Title: SM 18:1;O2/22:5

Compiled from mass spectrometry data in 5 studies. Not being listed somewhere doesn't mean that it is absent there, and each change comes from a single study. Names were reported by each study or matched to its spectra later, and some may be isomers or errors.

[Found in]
blood serum (Mus musculus); 1 study
liver tumor (Mus musculus); 1 study
blood plasma (Mus musculus); 1 study
spleen (Myotis lucifugus); 1 study
spleen (Myotis lucifugus with Pseudogymnoascus destructans); 1 study
white adipose tissue (Myotis lucifugus); 1 study

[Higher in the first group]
blood plasma of male C57BL/6 mice | high-fat diet for 10 weeks vs chow diet, both in adult mice | 16x (n=10)
serum of adult male C57BL/6 mice | high-fat diet vs chow diet, both with plain water | 2.3x (n=11)

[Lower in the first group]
serum of adult male C57BL/6 mice | deoxycholic acid in drinking water vs plain water, both on chow diet | 1.9x (n=11)